# Acaca, Acetyl-CoA carboxylase 1 in Mus musculus (entries 1 to 243 of 487)

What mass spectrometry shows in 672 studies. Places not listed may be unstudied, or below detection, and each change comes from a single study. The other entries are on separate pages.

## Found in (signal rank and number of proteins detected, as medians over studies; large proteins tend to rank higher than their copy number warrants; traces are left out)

- alveolar type 2 cells: no. 66 of 3700 (1 study)
- adipose tissue: no. 97 of 6500 (1 study)
- brown adipose tissue: no. 110 of 3800 (12 studies, middle half 32 to 200)
- N9 microglia: no. 140 of 6300 (1 study)
- ML-1 cells: no. 150 of 7000 (1 study)
- B16 cells: no. 150 of 5600 (1 study)
- subcutaneous white adipose tissue: no. 190 of 6100 (3 studies, 120 to 550)
- B16-F10 cells: no. 210 of 7400 (1 study)
- LLC cells: no. 200 of 5500 (1 study)
- embryo head: no. 240 of 7400 (1 study)
- MH22a cells: no. 260 of 6300 (1 study)
- NSC-34 cells: no. 290 of 6300 (1 study)
- activated CD4+ T cells: no. 250 of 4600 (2 studies, 220 to 280)
- epididymal white adipose tissue: no. 270 of 4800 (5 studies, 15 to 1200)
- type II pneumocytes: no. 160 of 1600 (1 study)
- cortical astrocytes: no. 330 of 6500 (1 study)
- spinal cord neural stem cells: no. 310 of 5400 (1 study)
- thalamus: no. 420 of 8800 (1 study)
- cortical neurons (Mus musculus with West Nile virus): no. 320 of 4800 (1 study)
- lymph node T cells: no. 420 of 7000 (1 study)
- Ba/F3 cells: no. 450 of 4900 (3 studies, 330 to 520)
- retinal progenitor cells: no. 450 of 4700 (1 study)
- forebrain: no. 580 of 7600 (1 study)
- spermatogonia: no. 520 of 5900 (2 studies, 460 to 580)
- cytotoxic T cells: no. 560 of 6600 (5 studies, 530 to 620)
- blood progenitor cells: no. 630 of 8300 (1 study)
- iKras PDAC cells: no. 500 of 5100 (1 study)
- spermatocytes: no. 600 of 7000 (1 study)
- head: no. 560 of 5800 (1 study)
- Th2 cells: no. 630 of 7200 (2 studies, 540 to 710)
- LM3 cells: no. 560 of 5800 (1 study)
- somites: no. 640 of 7500 (1 study)
- submandibular gland: no. 470 of 3900 (1 study)
- gonadal adipose tissue: no. 610 of 6400 (1 study)
- lung fibroblasts: no. 660 of 7100 (1 study)
- anterior presomitic mesoderm: no. 680 of 7500 (1 study)
- spinal cord stem cell cultures: no. 550 of 4900 (1 study)
- subcutaneous adipose tissue: no. 630 of 6200 (2 studies, 580 to 680)
- neocortex: no. 580 of 5100 (1 study)
- Hoxb8-FL cells: no. 420 of 2600 (1 study)
- cancer-associated fibroblasts: no. 630 of 5500 (1 study)
- tendon: no. 510 of 3600 (1 study)
- posterior presomitic mesoderm: no. 740 of 7400 (1 study)
- immortalized macrophages: no. 620 of 4900 (1 study)
- fibroblasts: no. 710 of 6400 (2 studies, 510 to 920)
- MutuDC cells: no. 720 of 6400 (1 study)
- sciatic nerve: no. 680 of 5500 (6 studies, 160 to 1500)
- activated B cells: no. 820 of 7800 (2 studies, 810 to 830)
- lung tumor: no. 660 of 5000 (2 studies, 520 to 810)
- T-cell blasts: no. 610 of 4100 (1 study)
- gastruloids: no. 680 of 5000 (1 study)
- peritoneal exudate cells: no. 660 of 4700 (1 study)
- E0771 cells: no. 760 of 6000 (1 study)
- peritoneal mast cells: no. 680 of 4700 (1 study)
- muscle satellite cells: no. 520 of 2700 (1 study)
- neural progenitor cells: no. 700 of 4600 (2 studies, 620 to 770)
- colon epithelial cells: no. 820 of 5800 (4 studies, 200 to 1600)
- liver: no. 740 of 4600 (92 studies, middle half 430 to 1100)
- skin fibroblasts: no. 790 of 5400 (1 study)
- CLU177 cells: no. 710 of 4100 (1 study)
- neural stem cells: no. 740 of 4000 (3 studies, 700 to 1000)
- aorta: no. 740 of 4000 (4 studies, 590 to 2600)
- peritoneal macrophages: no. 970 of 6800 (1 study)
- Pfa1 embryonic fibroblasts: no. 530 of 1900 (1 study)
- mixed forebrain culture: no. 710 of 3300 (1 study)
- visceral adipose tissue: no. 980 of 6300 (2 studies, 730 to 1200)
- cortical neurons: no. 870 of 4900 (9 studies, middle half 500 to 1500)
- NIH-3T3 cells: no. 870 of 4900 (7 studies, 280 to 1300)
- testis: no. 930 of 5200 (9 studies, middle half 720 to 1300)
- podocytes: no. 1100 of 7400 (1 study)
- hepatocytes: no. 840 of 3900 (5 studies, 310 to 2600)
- CGR8 cells: no. 1000 of 6000 (1 study)
- sublingual gland: no. 860 of 3900 (1 study)
- Pfa1 cells: no. 890 of 4100 (1 study)
- MPC3 cells: no. 700 of 2500 (1 study)
- cortical cultures (Mus musculus with Human alphaherpesvirus 1): no. 900 of 4100 (1 study)
- mIMCD-3 cells: no. 1000 of 5100 (2 studies, 920 to 1100)
- pericytes: no. 1000 of 5000 (1 study)
- sperm: no. 990 of 4600 (2 studies, 900 to 1100)
- lung: no. 1100 of 5700 (18 studies, middle half 540 to 1500)
- blood myeloid cells: no. 1200 of 6000 (1 study)
- hippocampal slice culture: no. 640 of 1800 (1 study)
- preosteoclasts: no. 1100 of 5600 (1 study)
- colon epithelium (Mus musculus with Citrobacter rodentium): no. 1200 of 6300 (1 study)
- heart: no. 1100 of 4700 (15 studies, middle half 650 to 2900)
- activated splenocytes: no. 1100 of 5000 (1 study)
- B cells: no. 1300 of 6800 (2 studies, 260 to 2300)
- gonadal white adipocytes: no. 1400 of 7600 (1 study)
- pre-B cells: no. 860 of 3100 (1 study)
- dorsal root ganglion: no. 1400 of 7900 (3 studies, 190 to 2000)
- brainstem: no. 1100 of 5000 (2 studies, 1000 to 1200)
- bone marrow inflammatory monocytes: no. 1300 of 6700 (1 study)
- C2C12 cells: no. 1200 of 6100 (2 studies, 640 to 1800)
- granulosa cells: no. 900 of 3200 (1 study)
- proximal colon: no. 1200 of 5900 (1 study)
- pancreatic cancer cells: no. 1400 of 7100 (1 study)
- aortic arch: no. 710 of 1900 (2 studies, 490 to 940)
- T cells: no. 1300 of 6800 (2 studies, 1100 to 1500)
- MEF cells: no. 1200 of 5100 (1 study)
- embryonic fibroblasts: no. 1200 of 5300 (24 studies, middle half 690 to 1600)
- distal colon: no. 1300 of 6000 (1 study)
- ileum: no. 1000 of 3800 (2 studies, 750 to 1300)
- Th17 cells: no. 1100 of 4600 (2 studies, 730 to 1500)
- glomeruli: no. 1700 of 9700 (1 study)
- Neuro-2a cells: no. 1400 of 6900 (3 studies, 520 to 2800)
- MIN6 cells: no. 1300 of 5600 (2 studies, 900 to 1600)
- Y1 cells: no. 990 of 3400 (1 study)
- kidney (Mus musculus with Mouse kidney parvovirus): no. 780 of 2100 (1 study)
- hippocampal neurons: no. 1500 of 7300 (2 studies, 940 to 2000)
- AML12 cells: no. 1100 of 4100 (3 studies, 610 to 1100)
- embryonic cerebral cortex: no. 1400 of 6200 (2 studies, 1300 to 1400)
- NCU10K cells: no. 1000 of 3600 (1 study)
- lens: no. 970 of 3100 (2 studies, 880 to 1100)
- prefrontal cortex: no. 1300 of 5600 (4 studies, 550 to 1500)
- BMA3.1A7 cells: no. 1300 of 5500 (1 study)
- alveolar macrophages: no. 1100 of 4000 (1 study)
- lineage-negative bone marrow cells: no. 1100 of 4000 (1 study)
- ventral tegmental area: no. 1000 of 3200 (1 study)
- neural retina: no. 1400 of 6200 (2 studies, 860 to 2000)
- triceps brachii muscle: no. 820 of 2000 (1 study)
- tenocytes: no. 1500 of 6200 (1 study)
- back skin: no. 1100 of 3600 (1 study)
- pancreas: no. 1600 of 7000 (3 studies, 210 to 3300)
- rectus femoris muscle: no. 990 of 2700 (1 study)
- bEnd.3 cells: no. 1400 of 5300 (2 studies, 1200 to 1700)
- embryonic stem cells: no. 1400 of 5000 (23 studies, middle half 1100 to 2000)
- corpus callosum: no. 1400 of 5100 (2 studies, 1000 to 1700)
- TtT/GF cells: no. 870 of 2000 (1 study)
- thymus: no. 1700 of 7800 (3 studies, 780 to 2300)
- cortical cultures: no. 1300 of 4200 (1 study)
- mammary xenograft tumor (Homo sapiens with Mus musculus): no. 1800 of 8100 (1 study)
- astrocytes: no. 1700 of 6800 (2 studies, 1300 to 2000)
- gastric epithelial cells: no. 1300 of 4400 (1 study)
- lung tumor-derived cells: no. 860 of 1800 (1 study)
- cortico-hippocampal neurons: no. 1300 of 3800 (1 study)
- hypothalamus: no. 1600 of 6000 (7 studies, 370 to 2000)
- cerebral cortex: no. 1600 of 5600 (12 studies, middle half 680 to 2000)
- midbrain: no. 1500 of 5100 (1 study)
- nucleus accumbens: no. 1500 of 5400 (1 study)
- right atrium: no. 1600 of 5500 (2 studies, 1300 to 1800)
- immortalized bone marrow-derived macrophages: no. 1500 of 5100 (3 studies, 730 to 1900)
- AML cells: no. 1600 of 5600 (1 study)
- cultured hippocampal neurons: no. 1400 of 4400 (1 study)
- thoracic aorta: no. 1400 of 4400 (2 studies, 420 to 2400)
- oocytes: no. 1300 of 3900 (2 studies, 1300 to 1400)
- CD8+ T cells: no. 1700 of 6500 (15 studies, middle half 1000 to 2200)
- IMG microglial cells: no. 1900 of 7700 (2 studies, 1700 to 2100)
- Hepa 1-6 cells: no. 1900 of 7800 (1 study)
- reprogrammed hepatocytes: no. 1300 of 3800 (1 study)
- cecum: no. 1400 of 4200 (1 study)
- RAW264.7 cells: no. 1600 of 5300 (3 studies, 1200 to 1700)
- bone marrow-derived dendritic cells (Mus musculus with Murine coronavirus): no. 1100 of 2600 (1 study)
- kidney medullary cells: no. 1500 of 4200 (1 study)
- colon (Mus musculus with Citrobacter rodentium): no. 1500 of 4700 (1 study)
- ovary: no. 1900 of 6900 (2 studies, 990 to 2800)
- frontal cortex: no. 1700 of 5400 (2 studies, 1600 to 1800)
- bone marrow pro/pre-B cells: no. 1500 of 4200 (1 study)
- striatum: no. 1700 of 5700 (7 studies, 620 to 3400)
- pancreatic cancer organoids: no. 1600 of 5100 (1 study)
- cardiomyocytes: no. 1700 of 5500 (3 studies, 590 to 3000)
- γδT17 cells: no. 1800 of 6100 (1 study)
- diaphragm: no. 1800 of 6100 (1 study)
- cerebellum: no. 1700 of 5500 (9 studies, middle half 1600 to 1800)
- hepatoma cells: no. 2200 of 8600 (1 study)
- retina: no. 1600 of 4500 (10 studies, middle half 880 to 2300)
- brain: no. 1700 of 5100 (41 studies, middle half 830 to 2100)
- natural killer cells: no. 1600 of 4600 (2 studies, 1500 to 1700)
- intestinal organoids: no. 1700 of 5300 (2 studies, 1300 to 2100)
- intestinal epithelial cells: no. 2000 of 7300 (1 study)
- spinal cord: no. 1400 of 3300 (5 studies, 59 to 1700)
- lung adenocarcinoma cells: no. 1800 of 5500 (1 study)
- inhibitory forebrain neurons: no. 1500 of 3800 (1 study)
- BV-2 cells: no. 1900 of 6200 (3 studies, 1700 to 3700)
- KPK cells: no. 1400 of 3700 (1 study)
- neuroblastoma tumor: no. 2200 of 8200 (2 studies, 1200 to 3200)
- paw skin: no. 2000 of 6900 (2 studies, 1900 to 2100)
- peripheral nerve: no. 1300 of 2900 (1 study)
- hematopoietic progenitor cells: no. 2000 of 6600 (1 study)
- muscle: no. 1400 of 3500 (2 studies, 650 to 2200)
- round spermatids: no. 1900 of 6100 (2 studies, 1300 to 2500)
- stomach: no. 2100 of 7700 (3 studies, 2100 to 3200)
- pancreatic epithelial cells: no. 1800 of 5400 (1 study)
- primary hepatocytes: no. 1700 of 4900 (2 studies, 1100 to 2300)
- muscle stem cells: no. 2000 of 6900 (1 study)
- hippocampus: no. 1700 of 4500 (31 studies, middle half 1200 to 1900)
- spleen B cells: no. 1900 of 5900 (2 studies, 1600 to 2300)
- brain endothelial cells: no. 1900 of 5800 (2 studies, 820 to 3000)
- colon: no. 1500 of 3400 (11 studies, middle half 1100 to 1800)
- skeletal muscle: no. 1600 of 3800 (9 studies, middle half 1400 to 2500)
- lymph node fibroblastic reticular cells: no. 1300 of 2800 (1 study)
- left ventricle: no. 1800 of 4900 (4 studies, 1300 to 2200)
- left atrium: no. 1900 of 5300 (2 studies, 1400 to 2400)
- Hoxb8 progenitor cells: no. 1800 of 4800 (1 study)
- tail tendon: no. 1300 of 2300 (1 study)
- activated T cells: no. 1300 of 2300 (1 study)
- nucleus pulposus: no. 1700 of 4300 (1 study)
- CD4+ T cells: no. 2200 of 7100 (6 studies, 820 to 3500)
- intestinal crypts: no. 1700 of 3800 (2 studies, 740 to 2600)
- spinal cord macrophages: no. 2500 of 8400 (1 study)
- microglia: no. 2500 of 8500 (2 studies, 1100 to 3900)
- medial prefrontal cortex: no. 1300 of 2400 (1 study)
- ear dermis: no. 1200 of 2000 (1 study)
- primary neurons: no. 2600 of 9200 (1 study)
- bone marrow: no. 2200 of 6200 (3 studies, 1600 to 2600)
- heart left ventricle: no. 1900 of 5100 (2 studies, 1700 to 2200)
- back skin dermis: no. 1200 of 1900 (1 study)
- reticulocytes: no. 1200 of 2000 (1 study)
- quadriceps muscle: no. 1800 of 4200 (2 studies, 560 to 3000)
- embryo: no. 2100 of 5400 (2 studies, 650 to 3500)
- soleus muscle: no. 1900 of 4800 (5 studies, 1500 to 2500)
- bone marrow-derived dendritic cells: no. 1500 of 2900 (2 studies, 1000 to 2000)
- C2C12 myotubes: no. 1700 of 3700 (4 studies, 1500 to 2300)
- mast cells: no. 2300 of 6600 (1 study)
- pancreatic islets: no. 2400 of 7200 (4 studies, 2200 to 3300)
- bone marrow monocytes: no. 1900 of 4100 (1 study)
- right ventricle: no. 2000 of 4900 (3 studies, 1400 to 2300)
- jejunum: no. 2200 of 5400 (3 studies, 1900 to 3800)
- lung neutrophils: no. 1900 of 4000 (2 studies, 1700 to 2000)
- spleen: no. 2500 of 7000 (10 studies, middle half 1300 to 3600)
- olfactory bulb: no. 1800 of 3600 (3 studies)
- bone marrow neutrophils: no. 1900 of 4100 (2 studies, 1400 to 2500)
- GT1-7 cells: no. 1800 of 3700 (1 study)
- mini-oocytes: no. 2400 of 6000 (1 study)
- mammary tumor cells: no. 1600 of 2800 (2 studies, 1400 to 1800)
- cardiac outflow tract: no. 2400 of 6200 (1 study)
- skin: no. 1600 of 2600 (4 studies, 1200 to 2100)
- liver sinusoidal endothelial cells: no. 2500 of 6500 (1 study)
- induced regulatory T cells: no. 2000 of 3800 (1 study)
- KP-1 cells: no. 1900 of 3600 (1 study)
- cortex: no. 2100 of 4200 (1 study)
- small cell lung cancer cells: no. 2500 of 5700 (1 study)
- gastrocnemius muscle: no. 2100 of 4300 (2 studies, 1900 to 2300)
- J774A.1 cells: no. 2500 of 5900 (1 study)
- kidney: no. 2500 of 5800 (18 studies, middle half 1800 to 3200)
- fetal liver HSPCs: no. 2000 of 3800 (1 study)
- pluripotent stem cells: no. 2800 of 7000 (1 study)
- bone marrow-derived macrophages: no. 2600 of 6200 (6 studies, 380 to 3200)
- marginal zone B cells: no. 2400 of 4900 (1 study)
- splenic marginal zone B cells: no. 2400 of 4900 (1 study)
- small intestine: no. 2600 of 6000 (2 studies, 2500 to 2800)
- 3T3-L1 adipocytes: no. 1900 of 3000 (1 study)
- naive CD4+ T cells: no. 2300 of 4200 (2 studies, 2200 to 2400)
- blood basophils: no. 2200 of 3700 (1 study)